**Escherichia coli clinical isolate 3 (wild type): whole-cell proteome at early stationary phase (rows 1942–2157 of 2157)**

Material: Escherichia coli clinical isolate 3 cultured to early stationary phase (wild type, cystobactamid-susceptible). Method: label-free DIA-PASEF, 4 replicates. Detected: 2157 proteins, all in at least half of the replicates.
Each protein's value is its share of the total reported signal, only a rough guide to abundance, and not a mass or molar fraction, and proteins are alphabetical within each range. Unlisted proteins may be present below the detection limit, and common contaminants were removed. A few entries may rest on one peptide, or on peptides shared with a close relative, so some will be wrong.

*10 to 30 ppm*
N-acetylgalactosamine-specific phosphotransferase enzyme IIB component 2 (agaV)
N-succinylarginine dihydrolase (astB)
Sensor histidine kinase BtsS (btsS)
Vitamin B12 import ATP-binding protein BtuD (btuD)
Cytochrome c-type biogenesis protein CcmF (ccmF)
tRNA U34 carboxymethyltransferase (cmoB)
Cold shock-like protein CspG (cspG/cspI/cspB)
Glutathione/L-cysteine transport system ATP-binding/permease protein CydD (cydD)
Probable diguanylate cyclase DgcI (dgcI)
2-dehydro-3-deoxy-6-phosphogalactonate aldolase (dgoA)
Iron uptake system component EfeO (efeO)
2,3-dihydro-2,3-dihydroxybenzoate dehydrogenase (entA)
Long-chain-fatty-acid--CoA ligase (fadD)
Fe(2+) transporter FeoB (feoB)
Ferrichrome outer membrane transporter/phage receptor (fhuA)
Cation-efflux pump FieF (fieF)
Glycine cleavage system transcriptional activator (gcvA)
Surface composition regulator (glgS)
Glycerol uptake facilitator protein (glpF)
Thermoresistant gluconokinase (gntK)
Guanosine-5'-triphosphate,3'-diphosphate pyrophosphatase (gppA)
Ferrochelatase (hemH)
Histidinol dehydrogenase (hisD)
Hemolysin E, chromosomal (hlyE)
Acid stress protein IbaG (ibaG)
Putative protein IntB (intB)
2-C-methyl-D-erythritol 4-phosphate cytidylyltransferase (ispD)
Sensor protein KdpD (kdpD)
Outer-membrane lipoprotein carrier protein (lolA)
Maltose regulon regulatory protein MalI (malI)
Protein MalY (malY)
Melibiose operon regulatory protein (melR)
Acetaldehyde dehydrogenase (mhpF)
Probable S-methylmethionine permease (mmuP)
Type IV methyl-directed restriction enzyme EcoKMrr (mrr)
Nitrate reductase molybdenum cofactor assembly chaperone NarJ (narJ)
Nitrate/nitrite response regulator protein NarP (narP)
Na(+)/H(+) antiporter NhaB (nhaB)
Arylamine N-acetyltransferase (nhoA)
Dihydroneopterin triphosphate diphosphatase (nudB)
GDP-mannose pyrophosphatase (nudK)
PanD regulatory factor (panZ)
Sensor protein PhoQ (phoQ)
Nicotinate phosphoribosyltransferase (pncB)
Phosphocarrier protein NPr (ptsO)
Transcriptional regulatory protein QseB (qseB)
Epoxyqueuosine reductase (queG)
D-ribose pyranase (rbsD)
Transcription antitermination protein RfaH (rfaH)
Protein RhsA (rhsA/rhsB)
23S rRNA (guanine(745)-N(1))-methyltransferase (rlmA)
Ribonuclease D (rnd)
ECF RNA polymerase sigma-E factor (rpoE)
Ribosomal RNA small subunit methyltransferase J (rsmJ)
Ion-translocating oxidoreductase complex subunit E (rsxE)
Putrescine export system permease protein SapB (sapB)
tRNA threonylcarbamoyladenosine dehydratase (tcdA)
Tol-Pal system protein TolA (tolA)
tRNA-cytidine(32) 2-sulfurtransferase (ttcA)
Protein TusB (tusB)
dTDP-4-amino-4,6-dideoxygalactose transaminase (wecE)
Putative xanthine dehydrogenase molybdenum-binding subunit XdhA (xdhA)
D-xylonate dehydratase YagF (yagF)
Uncharacterized oxidoreductase YbbO (ybbO)
Endoribonuclease YbeY (ybeY)
Moderate conductance mechanosensitive channel YbiO (ybiO)
Modulator of FtsH protease YccA (yccA)
Isochorismatase family protein YecD (yecD)
UPF0053 protein YegH (yegH)
Protein YfbM (yfbM)
Putative lipoprotein YfiB (yfiB)
Uncharacterized protein YfiL (yfiL)
Probable Fe(2+)-trafficking protein (yggX)
Ribonuclease toxin YhaV (yhaV)
DNA-binding transcriptional repressor YiaJ (yiaJ)
Uncharacterized protein YibN (yibN)
Uncharacterized protein YieE (yieE)
Toxin YjjJ (yjjJ)
Inosine/xanthosine triphosphatase (yjjX)
Uncharacterized protein YncE (yncE)
Inner membrane protein YohK (yohK)
Cell division protein ZapB (zapB)
Metal-binding protein ZinT (zinT)

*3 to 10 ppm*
Probable aminoglycoside efflux pump (acrD)
Adenine permease AdeQ (adeQ)
Allantoinase (allB)
HTH-type transcriptional repressor AllR (allR)
L-arabinose isomerase (araA)
Ornithine carbamoyltransferase subunit I (argI)
Probable two-component-system connector protein AriR (ariR)
ABC transporter arginine-binding protein 1 (artJ)
Sensor protein BasS (basS)
Cellulose synthase operon protein C (bcsC)
Cyclic-di-GMP-binding biofilm dispersal mediator protein (bdcA)
Transcriptional activatory protein CaiF (caiF)
Glutathione-specific gamma-glutamylcyclotransferase (chaC)
Cell division coordinator CpoB (cpoB)
Transcriptional regulatory protein CreB (creB)
RNase E specificity factor CsrD (csrD)
HTH-type transcriptional regulator CueR (cueR)
DNA adenine methylase (dam)
Transcriptional regulatory protein DcuR (dcuR)
Probable diguanylate cyclase DgcE (dgcE)
Glycosyl hydrolase DigH (digH)
D-malate dehydrogenase [decarboxylating] (dmlA)
Dipeptide and tripeptide permease B (dtpB)
HTH-type transcriptional regulator EbgR (ebgR)
Ethanolamine ammonia-lyase large subunit (eutB)
DNA-binding transcriptional activator EvgA (evgA)
NAD(P)H-flavin reductase (fre)
Bacterial non-heme ferritin-like protein (ftnB)
L-fucose operon activator (fucR)
Probable galactarate/D-glucarate transporter GarP (garP)
Hydroxyacylglutathione hydrolase GloB (gloB)
High frequency lysogenization protein HflD (hflD)
DNA polymerase III subunit delta' (holB)
Hydrogenase 2 maturation protease (hybD)
Formate hydrogenlyase subunit 7 (hycG)
Carbamoyltransferase HypF (hypF)
Putative acetolactate synthase isozyme 2 large subunit (ilvG)
Transposase InsG for insertion sequence element IS4 (insG)
High-affinity branched-chain amino acid transport ATP-binding protein LivF (livF)
Tetraacyldisaccharide 4'-kinase (lpxK)
Maltose O-acetyltransferase (maa)
Multidrug resistance protein MdtC (mdtC)
Intermembrane phospholipid transport system permease protein MlaE (mlaE)
HTH-type transcriptional regulator MlrA (mlrA)
Molybdate-binding protein ModA (modA)
Molybdenum import ATP-binding protein ModC (modC)
Nickel transport system permease protein NikB (nikB)
NADH-quinone oxidoreductase subunit E (nuoE)
1,2-phenylacetyl-CoA epoxidase, subunit B (paaB)
Penicillin-binding protein 1C (pbpC)
Probable phosphoribulokinase (prkB)
Glycine betaine/proline betaine transport system permease protein ProW (proW)
Glycine betaine/proline betaine-binding periplasmic protein (proX)
Multiphosphoryl transfer protein 2 (ptsA)
Quinone oxidoreductase 2 (qorB)
Inner membrane protein RclC (rclC)
RecBCD enzyme subunit RecC (recC)
DNA repair protein RecO (recO)
Ribosomal-protein-serine acetyltransferase (rimL)
23S rRNA (uracil(747)-C(5))-methyltransferase RlmC (rlmC)
Ribosomal RNA large subunit methyltransferase H (rlmH)
Ribonuclease T (rnt)
HTH-type transcriptional repressor RspR (rspR)
RNA 3'-terminal phosphate cyclase (rtcA)
Holliday junction branch migration complex subunit RuvA (ruvA)
Sulfate-binding protein (sbp)
3-keto-L-gulonate-6-phosphate decarboxylase SgbH (sgbH)
Stress response kinase A (srkA)
Sorbitol-6-phosphate 2-dehydrogenase (srlD)
Prophage side tail fiber protein homolog StfR (stfR)
Toxin-antitoxin biofilm protein TabA (tabA)
Putative reactive intermediate deaminase TdcF (tdcF)
Thiamine-binding periplasmic protein (thiB)
Protein TonB (tonB)
Thioredoxin 2 (trxC)
Ubiquinone biosynthesis accessory factor UbiJ (ubiJ)
Ascorbate-specific PTS system EIIB component (ulaB)
Altronate oxidoreductase (uxaB)
HTH-type transcriptional regulator XapR (xapR)
Uncharacterized protein YadE (yadE)
Antitoxin YafN (yafN)
Inner membrane transport protein YajR (yajR)
Pyridoxal phosphate phosphatase YbhA (ybhA)
Inner membrane protein YccS (yccS)
Uncharacterized oxidoreductase YciK (yciK)
Uncharacterized isomerase YddE (yddE)
Uncharacterized ferredoxin-like protein YdhX (ydhX)
Uncharacterized protein YeaR (yeaR)
Inner membrane protein YebE (yebE)
Protein YehF (yehF)
Inner membrane ABC transporter permease protein YejE (yejE)
Nucleoid-associated protein YejK (yejK)
Putative symporter YfeH (yfeH)
tRNA1(Val) (adenine(37)-N6)-methyltransferase (yfiC)
Uncharacterized protein YggT (yggT)
UPF0235 protein YggU (yggU)
Uncharacterized protein YibT (yibT)
6-phosphogluconate phosphatase (yieH)
Sulfoquinovosidase (yihQ)
Sulfofructose kinase (yihV)
UPF0761 membrane protein YihY (yihY)
Sel1-repeat-containing protein YjcO (yjcO)
Uncharacterized protein YjgR (yjgR)
Uncharacterized protein YmdF (ymdF)
Uncharacterized protein YoaC (yoaC)
Uncharacterized protein YobH (yobH)
Uncharacterized oxidoreductase YohF (yohF)
Uncharacterized zinc-type alcohol dehydrogenase-like protein YphC (yphC)
Probable acetyl-CoA acetyltransferase (yqeF)
Protein YqjC (yqjC)
Galactofuranose transporter ATP-binding protein YtfR (ytfR)
Zinc import ATP-binding protein ZnuC (znuC)

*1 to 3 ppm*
Peptidyl-tRNA hydrolase ArfB (arfB)
Stationary phase-inducible protein CsiE (csiE)
Thiol:disulfide interchange protein DsbA (dsbA)
FKBP-type 16 kDa peptidyl-prolyl cis-trans isomerase (fkpB)
Antigen 43 (flu)
Transcriptional regulatory protein HprR (hprR)
Peptidoglycan L,D-endopeptidase MepK (mepK)
Oligopeptide transport system permease protein OppC (oppC)
Phosphoribosyl 1,2-cyclic phosphate phosphodiesterase (phnP)
Serine recombinase PinE (pinE)
Protein-export membrane protein SecG (secG)
Protein YffB (yffB)
Uncharacterized protein YhcN (yhcN)
Inner membrane protein YibH (yibH)
Alpha-D-glucose 1-phosphate phosphatase YihX (yihX)
Putative membrane protein IgaA homolog (yrfF)

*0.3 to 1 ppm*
UPF0716 protein FxsA (fxsA)
Mannitol operon repressor (mtlR)
Probable endopeptidase NlpC (nlpC)
Metalloprotease YcaL (ycaL)
tRNA-binding protein YgjH (ygjH)